NCU01546, coproporphyrinogen oxidase in Neurospora crassa

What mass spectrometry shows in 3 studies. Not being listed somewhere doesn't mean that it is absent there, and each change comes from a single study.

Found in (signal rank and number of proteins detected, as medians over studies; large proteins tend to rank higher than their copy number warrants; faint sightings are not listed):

* mycelium	#580 of 3600 (1 study)
* cultured cells	#630 of 3200 (2 studies, 240 to 1000)
* conidia	#830 of 3600 (1 study)